Valine--tRNA ligase (VARS1) in Bos taurus

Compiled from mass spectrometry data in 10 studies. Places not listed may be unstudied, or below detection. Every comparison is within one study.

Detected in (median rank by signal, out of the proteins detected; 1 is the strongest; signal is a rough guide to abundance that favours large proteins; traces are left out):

* granulosa cells; #280 of 4100 (1 study)
* kidney; #360 of 5200 (1 study)
* rumen epithelium; #280 of 3000 (1 study)
* 8-12 cell embryo; #280 of 1600 (1 study)
* submandibular gland; #390 of 3100 (1 study)
* 4-6 cell embryo; #480 of 1600 (1 study)
* arcuate nucleus; #850 of 4300 (1 study)
* embryo; #540 of 1700 (1 study)
* blastocyst; #780 of 2200 (2 studies, 700 to 850)
* myoblasts; #1300 of 4800 (1 study)
* corpus luteum; #900 of 1700 (1 study)

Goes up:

* pregnancy month >7 vs month 1-2 [corpus luteum of German Fleckvieh dairy cows]: 2.4× (n=8)